TECR – Trans-2,3-enoyl-CoA reductase in Canis lupus

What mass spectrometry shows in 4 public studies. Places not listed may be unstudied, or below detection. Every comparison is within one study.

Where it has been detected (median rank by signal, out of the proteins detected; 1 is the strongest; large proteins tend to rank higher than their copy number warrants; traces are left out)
- mammary tumor: #420 of 2000 (1 study)
- endothelial colony-forming cells: #2200 of 7200 (1 study)

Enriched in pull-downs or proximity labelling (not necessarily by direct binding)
- OSBP-TurboID vs wild-type cells without TurboID [streptavidin pull-downs from canine MDCK cells stably expressing OSBP-TurboID-HA vs streptavidin pull-downs from wild-type canine MDCK cells without TurboID]: quantified only in DMSO (n=3)
- claudin 10b pull-down vs GFP alone [anti-GFP pull-downs from MDCK-C7 cells expressing tagged human claudins or GFP]: 6.7x (n=4)
- claudin 11 pull-down vs GFP alone [anti-GFP pull-downs from MDCK-C7 cells expressing tagged human claudins or GFP]: 2x (n=4)
- claudin 12 pull-down vs GFP alone [anti-GFP pull-downs from MDCK-C7 cells expressing tagged human claudins or GFP]: 5.5x (n=4)
- claudin 15 pull-down vs GFP alone [anti-GFP pull-downs from MDCK-C7 cells expressing tagged human claudins or GFP]: 5.5x (n=4); this study has 3 more such comparisons